== VIT_06s0004g06020 (Alpha-1,4 glucan phosphorylase), Vitis vinifera ==

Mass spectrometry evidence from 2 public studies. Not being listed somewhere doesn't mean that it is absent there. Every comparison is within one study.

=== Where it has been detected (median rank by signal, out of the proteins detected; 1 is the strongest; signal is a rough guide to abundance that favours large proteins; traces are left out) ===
- berry skin; rank 150 of 1000 (1 study)
- leaf (Vitis vinifera with Grapevine red blotch virus); rank 300 of 3000 (1 study)
- leaf; rank 320 of 2900 (1 study)
- berry skin (Vitis vinifera with Vitis berlandieri with Vitis riparia); rank 200 of 1000 (1 study)
- young leaf; rank 360 of 2400 (1 study)
- young leaf (Vitis vinifera with Grapevine red blotch virus); rank 410 of 2400 (1 study)
- leaf petiole (Vitis vinifera with Grapevine red blotch virus); rank 2800 of 4000 (1 study)